## Homo sapiens RAP1A Ras-related protein Rap-1A (entries 1 to 283 of 850)

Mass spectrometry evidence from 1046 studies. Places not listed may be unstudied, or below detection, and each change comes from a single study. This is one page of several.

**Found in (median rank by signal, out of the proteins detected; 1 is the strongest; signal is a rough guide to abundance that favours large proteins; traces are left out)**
induced hepatocytes: rank 44 of 5900 (1 study)
microglia: rank 90 of 7200 (1 study)
cardiac endothelial cells: rank 160 of 8400 (1 study)
skin tumor: rank 110 of 3500 (2 studies, 69 to 160)
HEL cells: rank 140 of 5500 (1 study)
liver endothelial cells: rank 190 of 8400 (1 study)
aortic endothelial cells: rank 200 of 8600 (1 study)
blood outgrowth endothelial cells: rank 210 of 8300 (1 study)
lung endothelial cells: rank 210 of 8500 (1 study)
kidney endothelial cells: rank 220 of 8500 (1 study)
brain endothelial cells: rank 220 of 8500 (1 study)
CD8+ CAR-T cells: rank 190 of 6400 (1 study)
HMy2.C1R cells: rank 230 of 7700 (1 study)
gingival epithelial cells: rank 94 of 1100 (1 study)
umbilical vein endothelial cells: rank 220 of 5900 (3 studies, 180 to 1900)
KM12SM cells: rank 240 of 6700 (1 study)
iPSC-derived microglia: rank 210 of 4800 (4 studies, 35 to 320)
thyroid gland: rank 200 of 4100 (2 studies, 190 to 220)
KM12C cells: rank 270 of 6800 (1 study)
thoracic aorta: rank 280 of 6800 (1 study)
macrophages: rank 210 of 3600 (2 studies, 150 to 260)
white matter: rank 180 of 2600 (5 studies, 110 to 690)
NCI-H660 cells: rank 360 of 9500 (1 study)
iPSC-derived macrophages: rank 260 of 4500 (4 studies, 59 to 1100)
right ventricle myocardium: rank 210 of 2600 (1 study)
articular chondrocytes: rank 350 of 7200 (1 study)
prostate cancer cells: rank 380 of 8400 (2 studies, 360 to 390)
urinary bladder: rank 280 of 4600 (1 study)
ovary: rank 250 of 3600 (2 studies, 160 to 340)
patient-derived tumoroids: rank 360 of 6600 (1 study)
appendix: rank 200 of 2000 (1 study)
CD8+ T cell clones: rank 240 of 2800 (1 study)
BE(2)-C cells: rank 390 of 7400 (1 study)
colon submucosa/wall: rank 250 of 3000 (1 study)
semen: rank 200 of 1800 (1 study)
THP-1 macrophages (Homo sapiens with Vaccinia virus): rank 410 of 7200 (1 study)
head and neck squamous cell carcinoma tumor: rank 470 of 9200 (1 study)
MFM223 and MDA-MB-231 cells: rank 410 of 6900 (1 study)
monocyte-derived dendritic cells: rank 230 of 2100 (1 study)
Ramos cells: rank 380 of 5500 (4 studies, 230 to 580)
CD4+ CAR-T cells: rank 370 of 5100 (1 study)
substantia nigra: rank 370 of 4800 (3 studies, 200 to 2800)
451Lu cells: rank 340 of 4000 (1 study)
dentate gyrus: rank 370 of 4900 (1 study)
LP-1 cells: rank 480 of 8100 (1 study)
temporal cortex: rank 380 of 4800 (2 studies, 290 to 470)
brain organoids (Homo sapiens with Oropouche virus): rank 420 of 5200 (1 study)
anterior lens capsule: rank 430 of 5500 (1 study)
midbrain organoids: rank 470 of 6300 (1 study)
sensorimotor cortex: rank 340 of 3200 (1 study)
mammary xenograft tumor (Homo sapiens with Mus musculus): rank 530 of 8100 (1 study)
left atrium: rank 430 of 5300 (1 study)
cardiac microtissue: rank 350 of 3300 (1 study)
middle temporal gyrus: rank 360 of 3200 (1 study)
CD4+ T cells: rank 560 of 7700 (3 studies, 530 to 600)
cerebral cortex: rank 480 of 5500 (5 studies, 230 to 1800)
PC-3 cells: rank 540 of 6900 (5 studies, 200 to 4800)
esophageal epithelium: rank 330 of 2500 (1 study)
CD8+ T cells: rank 310 of 2100 (2 studies, 200 to 410)
femoral artery: rank 400 of 3600 (1 study)
heart left ventricle: rank 500 of 5500 (3 studies, 480 to 2700)
brainstem: rank 450 of 4000 (1 study)
medulla oblongata: rank 390 of 2900 (1 study)
seminal vesicle: rank 310 of 1800 (1 study)
pancreatic cancer cells: rank 610 of 7000 (2 studies, 290 to 920)
interventricular septum: rank 540 of 5400 (1 study)
nasal epithelium ALI culture: rank 480 of 4300 (1 study)
reticulocytes: rank 250 of 1200 (1 study)
nasal epithelium ALI culture (Homo sapiens with Severe acute respiratory syndrome coronavirus 2): rank 490 of 4300 (1 study)
exocrine pancreas: rank 570 of 5800 (2 studies, 410 to 720)
A375R cells: rank 570 of 5600 (1 study)
kidney tubulointerstitium: rank 620 of 6800 (1 study)
neural stem cells: rank 700 of 8400 (2 studies, 500 to 880)
pancreatic islets: rank 520 of 4700 (3 studies, 250 to 1100)
IMR-90 cells: rank 660 of 7500 (1 study)
parietal cortex: rank 470 of 3700 (1 study)
placenta: rank 400 of 2500 (1 study)
prostate: rank 410 of 2500 (3 studies, 190 to 530)
iPSC-derived midbrain progenitor cells: rank 670 of 6700 (1 study)
EBC-1 cells: rank 690 of 7100 (1 study)
stratum corneum: rank 500 of 3500 (1 study)
intermediate monocytes: rank 540 of 4100 (1 study)
OPM-2 cells: rank 750 of 8100 (1 study)
umbilical artery: rank 190 of 500 (1 study)
temporal lobe: rank 520 of 3800 (1 study)
C1R cells: rank 410 of 2200 (1 study)
HK-2 cells: rank 590 of 4600 (2 studies, 570 to 600)
iris: rank 460 of 2800 (1 study)
HCC827 cells: rank 590 of 4500 (2 studies, 580 to 590)
muscle-tendon tissue: rank 480 of 3000 (1 study)
anus: rank 450 of 2600 (1 study)
cerebellum: rank 560 of 3700 (5 studies, 96 to 1300)
iPSC-derived dopaminergic neurons: rank 860 of 8800 (1 study)
monocyte-derived mature dendritic cells (Homo sapiens with Human alphaherpesvirus 1): rank 580 of 3900 (1 study)
infected red blood cells (Plasmodium falciparum with Homo sapiens): rank 410 of 1900 (1 study)
red blood cells: rank 240 of 650 (4 studies, 140 to 260)
occipital cortex: rank 590 of 3800 (1 study)
SW620 cells: rank 810 of 6800 (3 studies, 410 to 4400)
colorectal tumor: rank 700 of 5100 (4 studies, 180 to 2000)
LS174T cells: rank 760 of 6000 (1 study)
T cells: rank 620 of 4000 (5 studies, 92 to 2300)
mature monocyte-derived dendritic cells (Homo sapiens with human herpesvirus 2): rank 620 of 3800 (1 study)
mature monocyte-derived dendritic cells (Homo sapiens with human herpesvirus 1): rank 610 of 3800 (1 study)
iPSC-derived cardioids: rank 670 of 4600 (1 study)
143B cells: rank 670 of 4500 (1 study)
myocardium: rank 540 of 2800 (1 study)
organotypic epidermis: rank 830 of 6700 (1 study)
EGI-1 cells: rank 780 of 5800 (1 study)
tumor-associated macrophages: rank 700 of 4700 (2 studies, 540 to 850)
monocyte-derived mature dendritic cells (Homo sapiens with Human alphaherpesvirus 2): rank 640 of 3900 (1 study)
Flp-In T-REx 293 cells: rank 940 of 8300 (1 study)
frontal cortex: rank 630 of 3700 (5 studies, 560 to 2000)
brain: rank 680 of 4300 (4 studies, 230 to 1200)
bone marrow reticulocytes: rank 450 of 1700 (1 study)
BJ fibroblasts: rank 540 of 2500 (1 study)
patient-derived glioblastoma cells: rank 690 of 4100 (1 study)
monocyte-derived mature dendritic cells: rank 680 of 3900 (1 study)
endometrium: rank 690 of 4000 (1 study)
adrenal gland: rank 880 of 6300 (3 studies, 260 to 3700)
subcutaneous adipose tissue: rank 700 of 3900 (2 studies, 330 to 1100)
monocyte-derived macrophages: rank 800 of 5000 (8 studies, middle half 210 to 1200)
OSU-CLL cells: rank 330 of 840 (1 study)
amnion: rank 520 of 2100 (1 study)
tear fluid: rank 630 of 3000 (5 studies, 330 to 2000)
right atrial appendage: rank 730 of 3900 (1 study)
endothelial colony forming cells: rank 1100 of 8300 (1 study)
MCF7-TR cells: rank 670 of 3100 (1 study)
A431/CCKBR cells: rank 720 of 3500 (1 study)
soleus muscle: rank 720 of 3600 (1 study)
ventricular zone: rank 620 of 2600 (1 study)
blood: rank 720 of 3400 (1 study)
carotid atherosclerotic plaque: rank 830 of 4400 (1 study)
blood neutrophils: rank 740 of 3500 (10 studies, middle half 480 to 880)
sputum: rank 640 of 2600 (1 study)
glioblastoma primary cells: rank 740 of 3200 (1 study)
pancreas: rank 890 of 4500 (3 studies, 510 to 1800)
breast tumor: rank 880 of 4400 (4 studies, 700 to 1900)
cortical plate: rank 680 of 2600 (1 study)
WPMY-1 cells: rank 760 of 3100 (1 study)
neutrophils: rank 740 of 2800 (4 studies, 660 to 770)
intestine: rank 650 of 2200 (1 study)
dermal fibroblasts: rank 1100 of 5700 (9 studies, middle half 650 to 2000)
left ventricle myocardium: rank 730 of 2700 (2 studies, 200 to 1300)
THP-1 cells (Homo sapiens with Mycobacterium marinum): rank 780 of 3100 (1 study)
neuroblastoma cells: rank 870 of 3800 (1 study)
thyroid: rank 640 of 2000 (2 studies, 380 to 900)
skin-derived mast cells: rank 900 of 4100 (1 study)
LM3 cells: rank 1000 of 5300 (1 study)
NALM-6 cells: rank 1300 of 8100 (1 study)
Merkel cell carcinoma xenograft tumor (Homo sapiens with Mus musculus): rank 1500 of 11000 (1 study)
neural progenitor cells: rank 1300 of 7500 (2 studies, 380 to 2100)
medulloblastoma tumor: rank 1400 of 8300 (1 study)
blood plasma: rank 460 of 920 (2 studies, 340 to 570)
dorsolateral prefrontal cortex: rank 800 of 2800 (1 study)
urothelial cells (Homo sapiens with BK polyomavirus): rank 1300 of 7500 (1 study)
high-grade glioma: rank 1000 of 4600 (1 study)
pancreatic ductal adenocarcinoma cells: rank 580 of 1400 (1 study)
22Rv1 cells: rank 1100 of 5100 (5 studies, 380 to 2100)
jejunal enterocytes: rank 1200 of 6200 (1 study)
LNCaP cells: rank 1300 of 6400 (4 studies, 380 to 3500)
meninges: rank 780 of 2400 (1 study)
platelets: rank 960 of 3500 (3 studies, 220 to 1400)
differentiated neural progenitor cells: rank 1300 of 5900 (1 study)
THP-1 cells: rank 1100 of 4400 (15 studies, middle half 740 to 2100)
HAP1 cells: rank 1400 of 7000 (8 studies, middle half 610 to 3000)
iPSC-derived midbrain dopaminergic neurons: rank 1400 of 6800 (2 studies, 1300 to 1400)
urothelial cells: rank 1400 of 7500 (1 study)
prostate cancer organoids: rank 1400 of 7100 (1 study)
pancreatic tumor: rank 1500 of 7600 (3 studies, 1100 to 3900)
skeletal muscle myotubes: rank 1000 of 3600 (1 study)
Purkinje cells: rank 1000 of 3400 (1 study)
JHOC-5 cells: rank 1400 of 6900 (2 studies, 630 to 2200)
meningioma: rank 790 of 2100 (1 study)
LNCaP AI cells: rank 1400 of 6700 (1 study)
circulating osteoprogenitor cells: rank 920 of 2900 (1 study)
THP-1 macrophages: rank 1200 of 4800 (9 studies, middle half 530 to 1500)
KCNR cells: rank 1600 of 8700 (1 study)
lymph node: rank 780 of 2000 (1 study)
SK-N-BE(2) cells (Homo sapiens with Human alphaherpesvirus 3): rank 1300 of 5600 (1 study)
Huh1 cells: rank 1300 of 5900 (2 studies, 1000 to 1700)
SK-BR-3 cells: rank 1200 of 4500 (2 studies, 960 to 1400)
HCA2 fibroblasts: rank 780 of 2000 (1 study)
SK-N-BE(2) cells: rank 1300 of 5600 (1 study)
infrarenal aorta: rank 860 of 2300 (1 study)
MEG-01 cells: rank 1500 of 7300 (2 studies, 1300 to 1800)
HCT-15 cells: rank 1400 of 5900 (2 studies, 730 to 2000)
left ventricle: rank 1300 of 5000 (5 studies, 590 to 2800)
renal proximal tubular epithelial cells: rank 1600 of 7500 (1 study)
tonsil: rank 1100 of 3600 (2 studies, 540 to 1700)
heart: rank 1100 of 3500 (4 studies, 550 to 1400)
skin mast cells: rank 1000 of 2900 (1 study)
renal proximal tubular epithelial cells (Homo sapiens with BK polyomavirus): rank 1700 of 7500 (1 study)
sperm: rank 1400 of 5000 (5 studies, 280 to 3500)
iPSC-derived endothelial cells: rank 1600 of 6700 (1 study)
HFF-1 cells: rank 1600 of 6500 (2 studies, 1200 to 1900)
RPMI-8226 cells: rank 1500 of 6200 (2 studies, 370 to 2700)
bile: rank 880 of 2000 (2 studies, 710 to 1000)
NCI-H2030 cells: rank 1400 of 5000 (1 study)
OVCAR-8 cells: rank 1600 of 6300 (2 studies, 1500 to 1700)
U-87 MG cells: rank 1500 of 5400 (2 studies, 670 to 2200)
adipose tissue mast cells: rank 1100 of 3000 (1 study)
synovial membrane: rank 1700 of 7000 (1 study)
lung: rank 1400 of 4700 (7 studies, 200 to 2900)
dental plaque (microbial community with Homo sapiens): rank 1000 of 2500 (1 study)
cartilage chondrocytes: rank 1100 of 3100 (1 study)
visceral adipose tissue: rank 950 of 2300 (1 study)
H441 cells: rank 1800 of 7700 (2 studies, 430 to 3100)
MO3.13 cells: rank 740 of 1300 (1 study)
KYSE-270 cells: rank 1800 of 8300 (1 study)
AML blasts: rank 1500 of 5800 (2 studies, 480 to 2600)
mobilized peripheral blood CD34+ cells: rank 1900 of 8300 (1 study)
liver: rank 1400 of 4700 (19 studies, middle half 900 to 2000)
Mast97 cells: rank 1900 of 8700 (1 study)
regulatory T cells: rank 1100 of 3100 (1 study)
K562 cells: rank 1700 of 7000 (15 studies, middle half 1200 to 3000)
amniotic fluid cells: rank 1100 of 2700 (1 study)
iPSC-derived cortical neurons: rank 1500 of 5500 (2 studies, 490 to 2600)
mature monocyte-derived dendritic cells: rank 1300 of 3800 (1 study)
skeletal muscle fibers: rank 890 of 1800 (5 studies, 580 to 2200)
kidney: rank 1200 of 3200 (5 studies, 460 to 2400)
vertebra: rank 1600 of 5700 (1 study)
skeletal muscle: rank 1000 of 2400 (10 studies, middle half 860 to 1300)
retina: rank 1400 of 4100 (2 studies, 390 to 2300)
right atrium: rank 1500 of 5200 (2 studies, 470 to 2600)
blood platelets: rank 940 of 1900 (3 studies, 570 to 1700)
epiretinal membrane: rank 730 of 1200 (1 study)
Hs 578T cells: rank 1600 of 5600 (2 studies, 1300 to 2000)
colon: rank 1400 of 4300 (7 studies, 200 to 2400)
cultured breast cell line: rank 1800 of 6900 (1 study)
RERF-LC-KJ cells: rank 1200 of 3300 (1 study)
MV4-11 cells: rank 1700 of 6000 (5 studies, 270 to 3700)
olfactory bulb: rank 1200 of 3000 (2 studies, 800 to 1600)
cerebral organoids: rank 1700 of 6100 (6 studies, 1200 to 3900)
activated CD4+ T cells: rank 1300 of 3400 (1 study)
ERα-CALUX cells: rank 1500 of 4700 (1 study)
keratinocytes: rank 1500 of 4600 (2 studies, 310 to 2700)
lung tumor: rank 1700 of 5700 (4 studies, 480 to 1900)
induced pluripotent stem cells: rank 2000 of 7800 (11 studies, middle half 760 to 4600)
induced regulatory T cells: rank 1300 of 3500 (1 study)
AML cells: rank 1700 of 5800 (4 studies, 1100 to 2000)
H1299 cells: rank 1900 of 7500 (2 studies, 160 to 3700)
BEAS-2B cells: rank 1100 of 2500 (1 study)
JJN-3 cells: rank 2100 of 8400 (1 study)
786-O cells: rank 910 of 1600 (1 study)
LOUCY cells: rank 1400 of 3600 (1 study)
Huh7 cells: rank 1900 of 7300 (10 studies, middle half 1300 to 2200)
BPH1 cells: rank 900 of 1600 (1 study)
testis: rank 1000 of 2000 (1 study)
SaOS-2 cells: rank 1700 of 5400 (2 studies, 240 to 3100)
iPSC-derived retinal pigment epithelium: rank 2000 of 7600 (1 study)
temporal artery: rank 1500 of 4200 (1 study)
CD3+ T cells: rank 1300 of 3100 (1 study)
BT-549 cells: rank 1800 of 5900 (4 studies, 420 to 3400)
bile duct: rank 1200 of 2800 (2 studies, 510 to 1900)
monocytes (Homo sapiens with Zika virus): rank 1200 of 2800 (1 study)
low-grade serous ovarian cancer cells: rank 1400 of 3400 (1 study)
glioma stem cells: rank 2000 of 7000 (3 studies, 1600 to 2700)
medulloblastoma: rank 2100 of 7700 (2 studies, 1300 to 2800)
myotubes: rank 1600 of 4800 (1 study)
occipital artery: rank 1500 of 4200 (1 study)
hepatocyte spheroids: rank 1400 of 3400 (2 studies, 820 to 1900)
glomerulus: rank 1000 of 1800 (4 studies, 680 to 1500)
H460 cells: rank 1900 of 6500 (1 study)
RC-K8 cells: rank 2100 of 7800 (1 study)
MAST109 cells: rank 2200 of 8700 (1 study)
Huh7 cells (Homo sapiens with Severe acute respiratory syndrome coronavirus 2): rank 1800 of 5900 (2 studies, 1500 to 2200)
glioblastoma: rank 1900 of 6400 (5 studies, 400 to 4200)
low-density neutrophils: rank 1400 of 3200 (1 study)
NCI-H929 cells: rank 2200 of 8500 (1 study)
uterine fluid: rank 1200 of 2400 (1 study)
monocytes: rank 1400 of 3400 (2 studies, 1400 to 1500)
MCF10A cells: rank 2000 of 6800 (6 studies, 250 to 4100)
EA.hy926 cells: rank 2200 of 7900 (2 studies, 720 to 3600)
intestinal organoid monolayers (Homo sapiens with microbial community): rank 2000 of 6300 (1 study)
Huh7 cells (Homo sapiens with Dengue virus): rank 1100 of 1800 (1 study)
U2OS cells: rank 1800 of 5400 (15 studies, middle half 1100 to 2800)
skull: rank 1800 of 5100 (1 study)
skin: rank 1500 of 3600 (8 studies, middle half 950 to 1900)
A-498 cells: rank 2100 of 7400 (1 study)
PSN1 cells: rank 2400 of 8900 (1 study)
ascending colon: rank 1200 of 2300 (1 study)
CuFi-5 cells: rank 1500 of 3700 (1 study)
bronchial epithelial cells: rank 1500 of 3700 (1 study)